## Pex13 – Peroxisomal membrane protein PEX13 in Rattus norvegicus

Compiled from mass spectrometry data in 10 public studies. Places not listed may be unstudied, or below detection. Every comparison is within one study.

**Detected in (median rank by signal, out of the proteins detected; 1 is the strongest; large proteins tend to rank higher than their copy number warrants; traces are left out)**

* cultured neuronal cells | #3300 of 6300 (1 study)
* primitive heart tube | #3700 of 7100 (1 study)
* kidney | #4000 of 7600 (2 studies, 3700 to 4200)
* cardiomyocytes | #3600 of 5500 (1 study)
* heart primordium | #4100 of 7200 (1 study)
* kidney tubules | #3700 of 5900 (1 study)
* INS-1E cells | #7000 of 10000 (1 study)

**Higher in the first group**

* bile acid diet (1% w/w, 10 days) vs control diet [colonic epithelial cells isolated from male Wistar Munich rats]: 1.5-fold (n=5)
* iE-DAP with CDX vs iE-DAP alone [rat alveolar macrophage NR8383 cells]: 1.6-fold (n=4)

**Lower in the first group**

* 7-day myotubes vs undifferentiated myoblasts [membrane-enriched fraction of rat L6 myoblast cell line differentiated into myotubes]: 1.3-fold (n=3)